Title: Zymomonas mobilis ZMO0919 diguanylate cyclase

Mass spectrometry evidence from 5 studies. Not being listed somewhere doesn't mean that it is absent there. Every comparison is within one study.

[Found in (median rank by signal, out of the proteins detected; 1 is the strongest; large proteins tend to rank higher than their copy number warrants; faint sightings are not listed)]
* cultured cells; no. 910 of 1500 (4 studies, 760 to 1000)

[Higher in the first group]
* cellobiose-adapted growth vs glucose growth [cell pellets of Zymomonas mobilis ZM4 expressing Caulobacter crescentus glycosyl hydrolase GH3]: 2.3x (n=3)
* cellobiose-adapted growth vs glucose growth [extracellular fraction (culture supernatant) of Zymomonas mobilis ZM4 expressing Caulobacter crescentus glycosyl hydrolase GH3]: 3.4x (n=3)
* aerobic vs anaerobic growth, rich medium, growth phase [Zymomonas mobilis ZM4 cells grown in rich medium with glucose]: 2.1x (n=3)
* aerobic vs anaerobic growth, rich medium, stationary phase [Zymomonas mobilis ZM4 cells grown in rich medium with glucose]: 1.9x (n=3)
* 0.3 M ethanol vs untreated minimal medium [Zymomonas mobilis ZM4 cultures grown anaerobically]: 3x (n=3)
* 0.6 M ethanol vs untreated minimal medium [Zymomonas mobilis ZM4 cultures grown anaerobically]: 3x (n=3)
* 0.8 M ethanol vs untreated minimal medium [Zymomonas mobilis ZM4 cultures grown anaerobically]: 3.2x (n=3)

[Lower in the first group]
* 50% hydrolysate vs minimal medium [Zymomonas mobilis ZM4 cultures grown anaerobically]: 2.2x (n=3)
* 100% hydrolysate vs minimal medium [Zymomonas mobilis ZM4 cultures grown anaerobically]: 6.5x (n=3)
* 0.15 M isobutanol vs untreated minimal medium [Zymomonas mobilis ZM4 cultures grown anaerobically]: 9.1x (n=4)